## LOC100910017 (60S ribosomal protein L31) in Rattus norvegicus

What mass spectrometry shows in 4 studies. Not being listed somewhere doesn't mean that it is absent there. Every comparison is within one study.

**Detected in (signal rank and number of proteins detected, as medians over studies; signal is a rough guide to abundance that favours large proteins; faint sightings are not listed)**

• spermatids — no. 390 of 4200 (1 study)
• spermatocytes — no. 410 of 4300 (1 study)
• Sertoli cells — no. 490 of 4400 (1 study)
• R28 cells — no. 1000 of 4200 (1 study)
• neurointermediate lobe of pituitary — no. 1500 of 7000 (1 study)

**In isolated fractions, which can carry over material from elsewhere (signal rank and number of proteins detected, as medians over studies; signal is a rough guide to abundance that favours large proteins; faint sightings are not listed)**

• L6 myoblasts, membranes — no. 580 of 6200 (1 study)